## Pull-down partners of SPOCD1 with and without its SPOC domain in mouse embryonic stem cells

SPOCD1 is a germline piRNA pathway factor with a TFIIS middle domain and a C-terminal SPOC domain. HA-tagged SPOCD1 lacking the SPOC domain and full-length HA-tagged SPOCD1 were each stably expressed in E14Tg2a mouse embryonic stem cells. The two anti-HA pull-downs are compared directly.

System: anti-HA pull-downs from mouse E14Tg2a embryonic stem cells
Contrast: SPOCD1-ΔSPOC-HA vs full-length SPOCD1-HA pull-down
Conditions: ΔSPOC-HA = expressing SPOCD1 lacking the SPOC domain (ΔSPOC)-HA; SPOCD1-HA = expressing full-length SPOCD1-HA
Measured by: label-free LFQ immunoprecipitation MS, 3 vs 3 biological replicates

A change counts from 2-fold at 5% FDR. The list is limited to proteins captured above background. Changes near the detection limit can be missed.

Of 2051 proteins tested, 1 was higher and none lower in “ΔSPOC-HA” than in “SPOCD1-HA”.

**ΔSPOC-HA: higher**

| gene name | accession | description | fold change | same direction in |
| --- | --- | --- | --- | --- |
| Zc2hc1a | Q8BJH1 | Zinc finger C2HC domain-containing protein 1A | 2.5x | 3/3 |

ZC2HC1A is modestly higher with the SPOC-deleted protein. The tagged proteins were expressed from separately derived cell lines, so a small difference like this should be confirmed independently.